rffG dTDP-glucose 4,6-dehydratase 2 in Escherichia coli

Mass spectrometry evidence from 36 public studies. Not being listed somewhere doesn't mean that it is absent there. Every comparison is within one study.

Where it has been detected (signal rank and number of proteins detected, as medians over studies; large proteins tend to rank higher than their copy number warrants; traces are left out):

- cultured cells (Escherichia coli with Escherichia virus T7) — no. 870 of 2700 (1 study)
- cultured cells — no. 1100 of 2100 (32 studies, middle half 890 to 1300)
- biofilm — no. 1400 of 2100 (2 studies, 1200 to 1500)

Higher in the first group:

- Escherichia coli K-12 MG1655 cultures | lon E240K suppressor vs rnpA49 parent, both at 30 C | 1.3-fold (n=2)
- Escherichia coli K-12 MG1655 cultures | 5x rnpA49 amplification vs rnpA49 parent, both at 30 C | 1.8-fold (n=2)
- Escherichia coli K-12 MG1655 cultures | 5x rnpA49 amplification vs rnpA49 parent, both at 40 C | 2.1-fold (n=2)
- Escherichia coli BW25113 cells grown in M9 minimal medium | glucose plus casamino acids vs glucose only, wild type | 1.6-fold (n=3)
- Escherichia coli BW25113 cells grown in M9 minimal medium | glucose plus casamino acids vs glucose only, argR deletion | 1.9-fold (n=3)
- Escherichia coli cells grown in M9 minimal medium | glucose plus casamino acids vs glucose only, strain LY177 | 1.7-fold (n=3)

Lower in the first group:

- Escherichia coli K-12 DH5α cells grown in M9LB medium | early stationary phase vs exponential phase | 1.3-fold (n=3)
- soluble fraction of E. coli delta metC cells grown in minimal medium to stationary phase | Resc4 expression vs natural metC expression | 2-fold (n=3)